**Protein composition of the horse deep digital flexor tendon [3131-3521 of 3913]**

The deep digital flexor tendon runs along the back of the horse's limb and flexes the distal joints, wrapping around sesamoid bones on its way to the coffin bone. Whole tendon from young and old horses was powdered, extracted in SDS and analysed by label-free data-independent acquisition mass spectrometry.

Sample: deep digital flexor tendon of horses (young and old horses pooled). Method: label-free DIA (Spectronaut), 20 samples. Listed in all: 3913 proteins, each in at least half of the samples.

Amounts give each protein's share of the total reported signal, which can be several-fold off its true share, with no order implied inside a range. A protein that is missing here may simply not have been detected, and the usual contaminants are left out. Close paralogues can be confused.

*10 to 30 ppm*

| Gene | Accession | Name |
| --- | --- | --- |
| A0A3Q2H7D9 | A0A3Q2H7D9 | GOLD domain-containing protein |
| ALDH18A1 | A0A9L0T4P7 | Delta-1-pyrroline-5-carboxylate synthase |
| ALDH3A1 | A0A9L0RRF2 | Aldehyde dehydrogenase |
| ATG5 | A0A3Q2H876 | Autophagy protein 5 |
| BCL2 | A0A9L0SK61 | Apoptosis regulator Bcl-2 |
| BNIP2 | A0A3Q2HBH9 | BCL2 interacting protein 2 |
| BPNT2 | A0A3Q2LNT2 | Golgi-resident adenosine 3',5'-bisphosphate 3'-phosphatase |
| COQ6 | F6W424 | Ubiquinone biosynthesis monooxygenase COQ6, mitochondrial |
| CST6 | A0A9L0R179 | Cystatin E/M |
| CTNNBL1 | A0A3Q2H050 | Catenin beta like 1 |
| CYTH3 | F6QKK1 | Cytohesin 3 |
| DIS3 | A0A9L0RXM9 | DIS3 homolog, exosome endoribonuclease and 3'-5' exoribonuclease |
| DKC1 | F7C3C0 | Dyskerin pseudouridine synthase 1 |
| DKK3 | F6WE78 | Dickkopf WNT signaling pathway inhibitor 3 |
| DNAJC3 | A0A3Q2H8D2 | DnaJ homolog subfamily C member 3 |
| DRG1 | F6XWH7 | Developmentally regulated GTP binding protein 1 |
| FAT4 | F6ZIA3 | FAT atypical cadherin 4 |
| FBXL8 | A0A3Q2HZ50 | F-box and leucine rich repeat protein 8 |
| GAMT | F6X9T7 | Guanidinoacetate N-methyltransferase |
| GLT8D1 | A0A9L0TK73 | Glycosyltransferase 8 domain-containing protein 1 |
| GOLGB1 | A0A3Q2HZS8 | Golgin B1 |
| HSPBP1 | F6U276 | HSPA (Hsp70) binding protein 1 |
| INPP1 | F6SRK4 | Inositol polyphosphate-1-phosphatase |
| JAM2 | A0A9L0R4K4 | Junctional adhesion molecule 2 |
| LBR | A0A3Q2GWX9 | Delta(14)-sterol reductase LBR |
| LOC100062210 | A0A5F5PKL3 | FAM21/CAPZIP domain-containing protein |
| LPCAT3 | A0A9L0R8S0 | Lysophospholipid acyltransferase 5 |
| MCMBP | F7D1H0 | Mini-chromosome maintenance complex-binding protein |
| METTL16 | A0A3Q2L1Q1 | U6 small nuclear RNA (adenine-(43)-N(6))-methyltransferase |
| MPRIP | A0A3Q2HY60 | Myosin phosphatase Rho interacting protein |
| NDUFA11 | A0A9L0RV09 | NADH dehydrogenase [ubiquinone] 1 alpha subcomplex subunit 11 |
| NFKB1 | F6TME6 | Nuclear factor NF-kappa-B p105 subunit |
| NUMB | A0A5F5PK46 | Protein numb homolog |
| NUP58 | A0A3Q2GTK4 | Nucleoporin 58 |
| OSBPL11 | F6UUN5 | Oxysterol-binding protein |
| PRKAB2 | F6UUV8 | Protein kinase AMP-activated non-catalytic subunit beta 2 |
| PYCR1 | A0A3Q2HE24 | Pyrroline-5-carboxylate reductase |
| RIPK1 | F6RUM0 | Receptor interacting serine/threonine kinase 1 |
| RPIA | A0A9L0SFL2 | ribose-5-phosphate isomerase |
| RRAS2 | A0A9L0T2W0 | RAS related 2 |
| S100A12 | F6Z230 | Protein S100 |
| SDF4 | F6PNM1 | 45 kDa calcium-binding protein |
| SMAP1 | A0A3Q2LA06 | Small ArfGAP 1 |
| SRA1 | F7CNG7 | Steroid receptor RNA activator 1 |
| SYNE2 | A0A3Q2ICF5 | Spectrin repeat containing nuclear envelope protein 2 |
| TACC1 | F7DMN7 | Transforming acidic coiled-coil containing protein 1 |
| TBC1D23 | A0A3Q2I1U4 | TBC1 domain family member 23 |
| TNFAIP6 | A0A5F5PRN5 | TNF alpha induced protein 6 |
| TRNT1 | F7CNA6 | tRNA nucleotidyl transferase 1 |
| TRUB1 | A0A9L0RGX8 | tRNA pseudouridine(55) synthase |
| TXNL4A | A0A9L0RJY1 | Thioredoxin like 4A |
| U2AF1 | F6TZL2 | U2 small nuclear RNA auxiliary factor 1 |
| UBAC1 | F7BE56 | Ubiquitin-associated domain-containing protein 1 |
| VPS18 | F6XQ61 | Vacuolar protein sorting-associated protein 18 homolog |

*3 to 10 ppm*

| Symbol | Protein id | Description |
| --- | --- | --- |
| A0A3Q2HY39 | A0A3Q2HY39 | Ig-like domain-containing protein |
| AAK1 | F7B0G7 | AP2 associated kinase 1 |
| ABCA6 | F7CQG0 | ATP binding cassette subfamily A member 6 |
| ABCA8 | F7D8B7 | ATP binding cassette subfamily A member 8 |
| ABCD3 | A0A9L0RQ85 | ATP binding cassette subfamily D member 3 |
| ABCF1 | F6PJ40 | ATP binding cassette subfamily F member 1 |
| ABCF2 | A0A5F5PNE7 | ATP binding cassette subfamily F member 2 |
| ABHD10 | F6ZNA7 | Palmitoyl-protein thioesterase ABHD10, mitochondrial |
| ABHD16A | F7BM46 | Phosphatidylserine lipase ABHD16A |
| ABI2 | A0A3Q2HM56 | Abl interactor 2 |
| ACOT13 | A0A3Q2HGG3 | Acyl-CoA thioesterase 13 |
| ACSS1 | A0A3Q2GZH4 | Acetyl-coenzyme A synthetase |
| ACTR10 | A0A5F5PR33 | Actin related protein 10 |
| ADAL | F7DTZ5 | Adenosine deaminase like |
| ADO | A0A3Q2HM22 | 2-aminoethanethiol dioxygenase |
| ADPGK | F6W089 | ADP dependent glucokinase |
| AGFG1 | A0A9L0RHF0 | ArfGAP with FG repeats 1 |
| AIF1L | A0A5F5Q1T6 | Allograft inflammatory factor 1 like |
| AKT1S1 | A0A9L0RWW2 | AKT1 substrate 1 |
| ALDH5A1 | A0A9L0SUE2 | Succinate-semialdehyde dehydrogenase, mitochondrial |
| ALOX5 | F6PM70 | Arachidonate 5-lipoxygenase |
| ANKS1A | F7DC79 | Ankyrin repeat and sterile alpha motif domain containing 1A |
| ANTXR1 | A0A9L0RL24 | ANTXR cell adhesion molecule 1 |
| APP | A0A3Q2IKB0 | Amyloid-beta A4 protein |
| ARAP1 | A0A3Q2HRV6 | ArfGAP with RhoGAP domain, ankyrin repeat and PH domain 1 |
| ARHGEF2 | A0A9L0S165 | Rho guanine nucleotide exchange factor 2 |
| ARHGEF7 | A0A5F5PNE0 | Rho guanine nucleotide exchange factor 7 |
| ARL6 | A0A3Q2LHH2 | ADP-ribosylation factor-like protein 6 |
| ARMC8 | A0A5F5PPA0 | Armadillo repeat-containing protein 8 |
| ARSD | A0A3Q2KTU9 | Arylsulfatase D |
| ASAP1 | A0A9L0RAK0 | ArfGAP with SH3 domain, ankyrin repeat and PH domain 1 |
| ATL1 | A0A9L0S3V5 | Atlastin-1 |
| ATP5F1D | H9GZX2 | ATP synthase F1 subunit delta |
| ATP6AP1 | F7DG10 | ATPase H+ transporting accessory protein 1 |
| ATXN2L | A0A9L0SPB0 | Ataxin 2 like |
| ATXN3 | A0A3Q2GUR0 | ubiquitinyl hydrolase 1 |
| B3GLCT | A0A5F5Q449 | Beta 3-glucosyltransferase |
| BAG5 | F7B1A9 | BAG family molecular chaperone regulator 5 |
| BCL2L1 | F6WQI0 | Bcl-2-like protein 1 |
| BICD2 | A0A9L0RUD6 | BICD cargo adaptor 2 |
| BNIP3L | F6ZEA9 | BCL2 interacting protein 3 like |
| BTF3 | A0A9L0TFZ6 | Transcription factor BTF3 |
| CAD | A0A3Q2HXE5 | CAD protein |
| CAMK2G | A0A3Q2ILE3 | calcium/calmodulin-dependent protein kinase |
| CAND2 | A0A3Q2HDN1 | Cullin associated and neddylation dissociated 2 (putative) |
| CAPN5 | A0A3Q2H6E7 | Calpain 5 |
| CARNS1 | F6T6M5 | Carnosine synthase 1 |
| CASP6 | F6UYG8 | Caspase-6 |
| CBR4 | F6XFP1 | 3-ketoacyl-[acyl-carrier-protein] reductase beta subunit |
| CCDC25 | A0A9L0T8M7 | Coiled-coil domain-containing protein 25 |
| CCN5 | A0A9L0SBB3 | Cellular communication network factor 5 |
| CDC42BPB | A0A3Q2GUN0 | non-specific serine/threonine protein kinase |
| CDR2L | A0A9L0TGP5 | Cerebellar deration related protein 2 like |
| CENPV | F7A4S7 | Centromere protein V |
| CEP170 | A0A3Q2HAX7 | Centrosomal protein 170 |
| CLASP1 | F6YU58 | Cytoplasmic linker associated protein 1 |
| CLASP2 | F6XC09 | Cytoplasmic linker associated protein 2 |
| CLCC1 | A0A9L0RAN1 | Chloride channel CLIC-like protein 1 |
| CLPTM1L | A0A3Q2HGR4 | Lipid scramblase CLPTM1L |
| CNOT9 | A0A9L0T5L6 | CCR4-NOT transcription complex subunit 9 |
| COBLL1 | A0A3Q2HHA7 | Cordon-bleu WH2 repeat protein like 1 |
| COQ3 | F6Z4C3 | Ubiquinone biosynthesis O-methyltransferase, mitochondrial |
| CPPED1 | F6ZAG4 | Serine/threonine-protein phosphatase CPPED1 |
| CRTAP | A0A9L0S6C4 | Cartilage associated protein |
| CSNK1A1 | A0A3Q2LBA4 | non-specific serine/threonine protein kinase |
| CSTF3 | A0A9L0RQZ4 | Cleavage stimulation factor subunit 3 |
| CUL5 | A0A9L0RFW6 | Cullin-5 |
| CWF19L1 | F6X7E1 | CWF19-like protein 1 |
| CYBB | A0A3Q2ICY6 | Cytochrome b-245 heavy chain |
| CYP2C111 | F6ZZV6 | Cytochrome P450 family 2 subfamily C member 111 |
| D2HGDH | A0A3Q2HMV1 | D-2-hydroxyglutarate dehydrogenase, mitochondrial |
| DAAM2 | A0A5F5PFV6 | Dishevelled associated activator of morphosis 2 |
| DCAF8 | F6T4G5 | DDB1 and CUL4 associated factor 8 |
| DDX21 | A0A9L0S9Q4 | RNA helicase |
| DDX39A | A0A3Q2HBP7 | RNA helicase |
| DFFA | F6QF18 | DNA fragmentation factor subunit alpha |
| DHRS1 | F6Q1B4 | Dehydrogenase/reductase 1 |
| DLGAP4 | F6ZKA8 | DLG associated protein 4 |
| DNAJC13 | A0A3Q2HPS6 | DnaJ heat shock protein family (Hsp40) member C13 |
| DNASE1L1 | F6QK77 | Deoxyribonuclease-1-like 1 |
| DST | A0A3Q2HLS8 | Dystonin |
| DUT | A0A3Q2H2S3 | Deoxyuridine 5'-triphosphate nucleotidohydrolase |
| DYNLL1 | A0A9L0RNR2 | Dynein light chain |
| ECPAS | A0A3Q2I8J5 | Ecm29 proteasome adaptor and scaffold |
| ECSCR | A0A9L0REA6 | Endothelial cell-specific chemotaxis regulator |
| EEFSEC | F6XR35 | Eukaryotic elongation factor, selenocysteine-tRNA specific |
| EHBP1L1 | A0A9L0RIP8 | EH domain binding protein 1 like 1 |
| EIF2B1 | F6R6B2 | Translation initiation factor eIF-2B subunit alpha |
| EIF2B2 | F7C702 | Translation initiation factor eIF-2B subunit beta |
| EIPR1 | F7BHT8 | EARP and GARP complex-interacting protein 1 |
| ELP1 | A0A9L0RD68 | Elongator complex protein 1 |
| ELP3 | A0A9L0TDP7 | Elongator complex protein 3 |
| ENPP4 | F6RYF9 | bis(5'-adenosyl)-triphosphatase |
| ENY2 | A0A9L0TJ81 | Transcription and mRNA export factor ENY2 |
| ERAP2 | F6RHC5 | Aminopeptidase |
| EXOC8 | F6YSE4 | Exocyst complex component 8 |
| EXOSC1 | A0A9L0SI62 | Exosome component 1 |
| EXOSC2 | F6V445 | Exosome component 2 |
| EXOSC8 | A0A9L0TE21 | Ribosomal RNA-processing protein 43 |
| F2R | A0A9L0R4Z2 | Proteinase-activated receptor 1 |
| FAF1 | A0A9L0TCQ5 | Fas associated factor 1 |
| FAHD1 | F7A6M5 | Acylpyruvase FAHD1, mitochondrial |
| FASN | F7DDN1 | Fatty acid synthase |
| FDXR | A0A5F5Q0K0 | NADPH:adrenodoxin oxidoreductase, mitochondrial |
| FILIP1L | A0A3Q2H7X6 | Filamin A interacting protein 1 like |
| FKBP14 | F6SJK1 | peptidylprolyl isomerase |
| FKBP15 | F6PHS4 | peptidylprolyl isomerase |
| FLG2 | A0A3Q2GT41 | Filaggrin 2 |
| FMR1 | A0A5F5PE67 | Fragile X messenger ribonucleoprotein 1 |
| FPGT | A0A3Q2H177 | Fucose-1-phosphate guanylyltransferase |
| FTO | A0A3Q2HV27 | Alpha-ketoglutarate-dependent dioxygenase FTO |
| FUOM | A0A5F5PJV6 | L-fucose mutarotase |
| FXR1 | A0A3Q2GTD4 | RNA-binding protein FXR1 |
| GABARAPL2 | A0A9L0S8G4 | GABA type A receptor associated protein like 2 |
| GALNT2 | A0A9L0SRA1 | Polypeptide N-acetylgalactosaminyltransferase |
| GAPVD1 | A0A3Q2H270 | GTPase activating protein and VPS9 domains 1 |
| GAS7 | A0A5F5PG64 | Growth arrest specific 7 |
| GCHFR | A0A9L0R6C2 | GTP cyclohydrolase 1 feedback regulatory protein |
| GCN1 | A0A3Q2I112 | GCN1 activator of EIF2AK4 |
| GEMIN5 | F6WDM0 | Gem nuclear organelle associated protein 5 |
| GGA3 | F7AX96 | Golgi associated, gamma adaptin ear containing, ARF binding protein 3 |
| GGPS1 | F6SQ75 | Geranylgeranyl diphosphate synthase 1 |
| GLTP | A0A3Q2GX36 | Glycolipid transfer protein |
| GLUL | F6TAZ0 | Glutamine synthetase |
| GNA12 | F7BYG8 | G protein subunit alpha 12 |
| GNE | A0A5F5PZU5 | Glucosamine (UDP-N-acetyl)-2-epimerase/N-acetylmannosamine kinase |
| GOLGA3 | F6T175 | Golgin A3 |
| GON7 | F7DPH5 | GON7 subunit of KEOPS complex |
| GORASP1 | F6W8U2 | Golgi reassembly stacking protein 1 |
| GPC6 | A0A9L0R2R5 | Glypican 6 |
| GRK2 | F6SK02 | G protein-coupled receptor kinase |
| GSK3A | A0A9L0RES3 | [tau protein] kinase |
| GTF2B | F6PJP4 | Transcription initiation factor IIB |
| H1-12 | A0A9L0TA84 | H1.12 linker histone, cluster member |
| HMCN2 | F7C3F9 | Hemicentin 2 |
| HUWE1 | A0A3Q2HWQ7 | HECT-type E3 ubiquitin transferase |
| IDE | A0A9L0RR82 | Insulin degrading enzyme |
| IFI35 | A0A9L0T3W4 | Interferon induced protein 35 |
| IGFBP2 | A0A3Q2HNV2 | Insulin-like growth factor-binding protein 2 |
| IMPA2 | F6R2H7 | Inositol-1-monophosphatase |
| IMPACT | F7CJV0 | Protein IMPACT |
| IMPDH1 | A0A9L0SYB4 | Inosine-5'-monophosphate dehydrogenase |
| IPO9 | A0A9L0TK44 | Importin 9 |
| ISCU | A0A9L0R8M6 | Iron-sulfur cluster assembly enzyme |
| ITGA10 | A0A3Q2H7P4 | Integrin subunit alpha 10 |
| ITGB3 | A0A9L0SXV2 | Integrin beta |
| ITGBL1 | A0A9L0SZM1 | Integrin subunit beta like 1 |
| KPNA1 | F6QFP5 | Karyopherin subunit alpha 1 |
| KPNA4 | A0A3Q2HJ18 | Karyopherin subunit alpha 4 |
| LEMD3 | A0A9L0TEQ7 | LEM domain containing 3 |
| LOC100052081 | A0A5F5PZ45 | GB1/RHD3-type G domain-containing protein |
| LOC100057212 | A0A3Q2I9E3 | NADP-dependent oxidoreductase domain-containing protein |
| LOC100059927 | A0A9L0RF36 | 60S ribosomal protein L7a |
| LOC100061454 | A0A3Q2GWW8 | carbonyl reductase (NADPH) |
| LOC100066738 | A0A9L0TNX4 | C-type lectin domain-containing protein |
| LOC100068297 | F6WS35 | Uncharacterized protein |
| LOC100070604 | A0A5F5PI95 | START domain-containing protein |
| LOC100146191 | F6UPH6 | Tyrosine-protein phosphatase non-receptor type |
| LPCAT1 | F6XU44 | Lysophosphatidylcholine acyltransferase 1 |
| LRPPRC | F6YN63 | Leucine rich pentatricopeptide repeat containing |
| LUC7L3 | A0A9L0RZM7 | LUC7 like 3 pre-mRNA splicing factor |
| LUZP1 | A0A9L0TPY7 | Leucine zipper protein 1 |
| MAP4K4 | A0A9L0SLZ4 | non-specific serine/threonine protein kinase |
| MAVS | A0A3Q2ICL5 | Mitochondrial antiviral signaling protein |
| MBLAC1 | A0A9L0RT54 | Metallo-beta-lactamase domain-containing protein 1 |
| MBOAT7 | F6VC02 | Lysophospholipid acyltransferase 7 |
| MCAT | F6Z8Z2 | Malonyl-CoA-acyl carrier protein transacylase |
| MCTS1 | A0A9L0S2K9 | Malignant T-cell-amplified sequence |
| MEF2D | A0A9L0TDQ4 | Myocyte enhancer factor 2D |
| MEMO1 | F7CFC4 | Protein MEMO1 |
| MICOS10 | A0A3Q2L0F9 | MICOS complex subunit MIC10 |
| MIX23 | A0A9L0RAZ8 | Protein MIX23 |
| MKRN2 | A0A9L0RST2 | E3 ubiquitin-protein ligase makorin-2 |
| MMAB | A0A5F5PJM7 | Metabolism of cobalamin associated B |
| MON2 | A0A3Q2LF65 | Protein MON2 homolog |
| MRPL23 | A0A9L0SRM8 | Large ribosomal subunit protein uL23m |
| MRPS16 | F6RC42 | Mitochondrial ribosomal protein S16 |
| MRRF | F6QDD5 | Mitochondrial ribosome recycling factor |
| MSR1 | A0A3Q2HSD0 | Macrophage scavenger receptor 1 |
| MST1 | A0A9L0S9Z6 | Macrophage stimulating 1 |
| MT-ND2 | P48653 | NADH-ubiquinone oxidoreductase chain 2 |
| MTA1 | A0A9L0QYQ9 | Metastasis associated 1 |
| MTFR1L | F6T814 | Mitochondrial fission regulator |
| MTHFS | F7C3A9 | 5-formyltetrahydrofolate cyclo-ligase |
| MTX1 | F7DLU0 | Metaxin-1 |
| MVK | A0A3Q2HBZ3 | Mevalonate kinase |
| NAA10 | F6VM75 | N-terminal amino-acid N(alpha)-acetyltransferase NatA |
| NAAA | A0A9L0RC27 | N-acylethanolamine-hydrolyzing acid amidase |
| NCBP1 | A0A3Q2GT55 | Nuclear cap binding protein subunit 1 |
| NDUFS6 | F6XVS1 | NADH:ubiquinone oxidoreductase subunit S6 |
| NECTIN2 | A0A3Q2H1D9 | Nectin cell adhesion molecule 2 |
| NEDD4L | F6WJX8 | HECT-type E3 ubiquitin transferase |
| NELFB | A0A3Q2HFS7 | Negative elongation factor complex member B |
| NFS1 | A0A9L0SKR3 | cysteine desulfurase |
| NGLY1 | F6VBL0 | Peptide-N(4)-(N-acetyl-beta-glucosaminyl)asparagine amidase |
| NIPSNAP3A | A0A9L0RCA9 | NIPSNAP domain-containing protein |
| NLE1 | F7AQE9 | Notchless protein homolog 1 |
| NMI | A0A9L0S7G5 | N-myc and STAT interactor |
| NOTCH2 | A0A9L0RJG7 | Notch receptor 2 |
| NPNT | A0A5F5PK41 | Nephronectin |
| NR2C2AP | A0A3Q2H8J4 | Nuclear receptor 2C2 associated protein |
| NRBP1 | F6TZB2 | Nuclear receptor binding protein 1 |
| NUP133 | A0A3Q2HFY4 | Nucleoporin 133 |
| NUP214 | A0A3Q2HL89 | Nucleoporin 214 |
| NUP85 | A0A9L0R246 | Nuclear pore complex protein Nup85 |
| OGFR | A0A9L0R2K2 | Opioid growth factor receptor |
| OPLAH | A0A9L0RMX3 | 5-oxoprolinase, ATP-hydrolysing |
| OSBPL1A | F7CW96 | Oxysterol-binding protein |
| OSBPL8 | A0A3Q2HUR0 | Oxysterol-binding protein |
| OTUD6B | A0A9L0S5M6 | ubiquitinyl hydrolase 1 |
| P3H1 | F6UX29 | procollagen-proline 3-dioxygenase |
| PAOX | F7CN68 | Polyamine oxidase |
| PAPSS2 | F6RYZ0 | 3'-phosphoadenosine 5'-phosphosulfate synthase 2 |
| PARP3 | F7BPU9 | Poly [ADP-ribose] polymerase |
| PC | A0A5F5PVH8 | Pyruvate carboxylase |
| PCK2 | A0A9L0R2R6 | phosphoenolpyruvate carboxykinase (GTP) |
| PCYOX1L | F7CS80 | Prenylcysteine oxidase 1 like |
| PDS5B | A0A3Q2H9V8 | PDS5 cohesin associated factor B |
| PELP1 | A0A5F5PZG7 | Proline, glutamate and leucine rich protein 1 |
| PEX11B | A0A5F5PVY7 | Peroxisomal biosis factor 11 beta |
| PGAP1 | F7BTQ7 | GPI inositol-deacylase |
| PHAX | A0A9L0RL50 | Phosphorylated adapter RNA export protein |
| PHF5A | F6VHY1 | PHD finger protein 5A |
| PIP4K2A | F6T580 | Phosphatidylinositol 5-phosphate 4-kinase type-2 alpha |
| PIP4K2B | F7BQA1 | Phosphatidylinositol-5-phosphate 4-kinase type 2 beta |
| PITRM1 | A0A9L0TQQ5 | Presequence protease, mitochondrial |
| PLAT | A0A9L0TLY7 | t-plasminogen activator |
| PLCB4 | A0A5F5PP52 | 1-phosphatidylinositol 4,5-bisphosphate phosphodiesterase |
| PLCXD3 | A0A9L0RC93 | Phosphatidylinositol specific phospholipase C X domain containing 3 |
| PLEKHA2 | A0A9L0T7G6 | Pleckstrin homology domain containing A2 |
| PLXDC1 | F7CN19 | Plexin domain containing 1 |
| PLXNA1 | A0A9L0QZ87 | Plexin A1 |
| PNKP | A0A5F5Q2T5 | Polynucleotide kinase 3'-phosphatase |
| PNN | A0A3Q2I003 | Pinin |
| PNPT1 | F6TCK1 | polyribonucleotide nucleotidyltransferase |
| POLR2A | A0A9L0R5H8 | DNA-directed RNA polymerase subunit |
| PPP1R3D | F6QWR4 | Protein phosphatase 1 regulatory subunit |
| PPP1R8 | F6YTY2 | Protein phosphatase 1 regulatory subunit 8 |
| PPP1R9B | F6PTR6 | Protein phosphatase 1 regulatory subunit 9B |
| PPP3CC | A0A9L0RK57 | Serine/threonine-protein phosphatase |
| PPP4C | F6X854 | Serine/threonine-protein phosphatase |
| PPP5C | F6RXJ7 | Serine/threonine-protein phosphatase |
| PRKD1 | A0A9L0T090 | Serine/threonine-protein kinase |
| PRPF3 | A0A9L0T345 | U4/U6 small nuclear ribonucleoprotein Prp3 |
| PRPF40A | A0A9L0RT89 | Pre-mRNA processing factor 40 homolog A |
| PRRC2A | F6VNR4 | Proline rich coiled-coil 2A |
| PSMG1 | A0A3Q2HGG8 | Proteasome assembly chaperone 1 |
| PSMG3 | A0A9L0SPB1 | Proteasome assembly chaperone 3 |
| PTDSS1 | A0A9L0TAN3 | Phosphatidylserine synthase |
| PTGR3 | F6W1Z7 | Prostaglandin reductase 3 |
| PTPN12 | F6QA73 | protein-tyrosine-phosphatase |
| PTPRS | A0A5F5PXE1 | protein-tyrosine-phosphatase |
| QRICH1 | F7DLK0 | Glutamine rich 1 |
| RAB28 | A0A5F5PSK2 | Ras-related protein Rab-28 |
| RABGGTB | A0A9L0R3F1 | Rab geranylgeranyltransferase subunit beta |
| RAVER1 | A0A9L0TS61 | Ribonucleoprotein, PTB binding 1 |
| RBP2 | F7BYU6 | Retinol binding protein 2 |
| RECK | A0A9L0R1M0 | Reversion inducing cysteine rich protein with kazal motifs |
| RELN | A0A9L0SJ52 | Reelin |
| REM1 | F6WP22 | GTP-binding protein |
| RETREG2 | F6ZRW1 | Reticulophagy regulator family member 2 |
| RMC1 | A0A3Q2GWC2 | Regulator of MON1-CCZ1 |
| RPAP3 | F7DHF7 | RNA polymerase II-associated protein 3 |
| RSL1D1 | F6QLY4 | Ribosomal L1 domain containing 1 |
| SAP30BP | F6Q4G0 | SAP30 binding protein |
| SARM1 | A0A3Q2IMC8 | NAD(+) hydrolase SARM1 |
| SASH1 | A0A9L0R8A5 | SAM and SH3 domain containing 1 |
| SCAF4 | F7CYU2 | SR-related CTD associated factor 4 |
| SCLY | A0A3Q2HL22 | Selenocysteine lyase |
| SCRIB | F7DK82 | Scribble planar cell polarity protein |
| SDK1 | F6S3Z9 | Sidekick cell adhesion molecule 1 |
| SDK2 | A0A3Q2HKU2 | Sidekick cell adhesion molecule 2 |
| SEC16A | F7E1L2 | Protein transport protein sec16 |
| SEC24B | A0A9L0TTT0 | SEC24 homolog B, COPII coat complex component |
| SEC62 | F6WQ69 | Translocation protein SEC62 |
| SEL1L | A0A9L0S5T3 | SEL1L adaptor subunit of ERAD E3 ubiquitin ligase |
| SELENOO | F6PQA1 | Selenoprotein O |
| SGPL1 | A0A9L0TC41 | sphinganine-1-phosphate aldolase |
| SH3PXD2B | A0A9L0TJR0 | SH3 and PX domains 2B |
| SHOC2 | A0A3Q2I9F4 | SHOC2 leucine rich repeat scaffold protein |
| SKIC8 | A0A9L0T8K6 | Superkiller complex protein 8 |
| SLC30A1 | F7DUJ0 | Solute carrier family 30 member 1 |
| SLC9A1 | F7BH15 | Sodium/hydrogen exchanger |
| SMAD1 | F6W0G0 | Mothers against decapentaplegic homolog |
| SMAD4 | A0A3Q2LM19 | Mothers against decapentaplegic homolog |
| SNTA1 | F6V2J7 | Syntrophin alpha 1 |
| SNW1 | F7ACV1 | SNW domain-containing protein 1 |
| SNX33 | A0A9L0T267 | Sorting nexin |
| SON | F7DA69 | SON DNA and RNA binding protein |
| SPARCL1 | F6Z1X6 | SPARC like 1 |
| SPP1 | F7AYC1 | Secreted phosphoprotein 1 |
| SRP9 | A0A9L0RJE2 | Signal recognition particle 9 |
| SRSF11 | F6R3Q3 | Serine and arginine rich splicing factor 11 |
| ST3GAL6 | A0A3Q2KZQ1 | Type 2 lactosamine alpha-2,3-sialyltransferase |
| STAMBP | A0A9L0R114 | STAM binding protein |
| STAT5A | A0A5F5PS00 | Signal transducer and activator of transcription |
| STX5 | A0A9L0R209 | Syntaxin 5 |
| STX8 | A0A9L0RRE5 | Syntaxin 8 |
| SVEP1 | F6YUK8 | Sushi, von Willebrand factor type A, EGF and pentraxin domain containing 1 |
| SYAP1 | A0A9L0R2X5 | Synapse associated protein 1 |
| TAOK1 | A0A3Q2GZK1 | non-specific serine/threonine protein kinase |
| TAOK3 | A0A3Q2I7H7 | Serine/threonine-protein kinase TAO3 |
| TBC1D5 | A0A3Q2I2Y1 | TBC1 domain family member 5 |
| THEM4 | A0A3Q2HEE7 | Acyl-coenzyme A thioesterase THEM4 |
| TMBIM6 | F7BJX2 | Bax inhibitor 1 |
| TMEM165 | F7AUZ7 | Transmembrane protein 165 |
| TMEM63A | A0A3Q2GXS2 | Transmembrane protein 63A |
| TMTC3 | F6UVU8 | dolichyl-phosphate-mannose--protein mannosyltransferase |
| TNFAIP2 | A0A9L0TKM4 | TNF alpha induced protein 2 |
| TNPO3 | A0A9L0RI60 | Transportin 3 |
| TNS3 | A0A3Q2I8X2 | Tensin 3 |
| TOP1 | F6TZX8 | DNA topoisomerase I |
| TOR1AIP2 | A0A9L0R8V7 | Torsin 1A interacting protein 2 |
| TRIM16 | A0A3Q2H6T2 | Tripartite motif containing 16 |
| TRIM25 | F6TYY3 | Tripartite motif containing 25 |
| TSC22D4 | A0A3Q2I4W2 | TSC22 domain family member 4 |
| TSTD3 | F6XRG6 | Sulfurtransferase |
| TXNDC9 | F6WN63 | Thioredoxin domain-containing protein 9 |
| UACA | A0A9L0TU53 | Uveal autoantigen with coiled-coil domains and ankyrin repeats |
| UBA3 | A0A3Q2I7X7 | NEDD8-activating enzyme E1 catalytic subunit |
| UBE2G1 | F6UPR8 | E2 ubiquitin-conjugating enzyme |
| UBE2Q1 | A0A9L0TB67 | Ubiquitin conjugating enzyme E2 Q1 |
| UBFD1 | A0A9L0T6P6 | Ubiquitin family domain containing 1 |
| USP12 | A0A9R1SGH9 | ubiquitinyl hydrolase 1 |
| USP8 | A0A3Q2HXC7 | Ubiquitin specific peptidase 8 |
| VAC14 | A0A3Q2I8J2 | Protein VAC14 homolog |
| VAMP7 | A0A3Q2H4N3 | Vesicle associated membrane protein 7 |
| VCPIP1 | A0A9L0RQ39 | ubiquitinyl hydrolase 1 |
| WDR12 | A0A9L0S807 | Ribosome biogenesis protein WDR12 |
| WNT11 | A0A9L0SLT7 | Protein Wnt |
| XPO7 | A0A3Q2HA34 | Exportin 7 |
| XRCC6 | A0A9L0T295 | X-ray repair cross complementing 6 |
| ZBTB8OS | A0A9L0SWD0 | Protein archease |
| ZC3HAV1 | F6S442 | Zinc finger CCCH-type containing, antiviral 1 |
| ZC3HC1 | A0A9L0S7Q2 | Zinc finger C3HC-type containing 1 |
| ZNF326 | F6SMB9 | DBIRD complex subunit ZNF326 |
| ZRANB2 | F7APL8 | Zinc finger Ran-binding domain-containing protein 2 |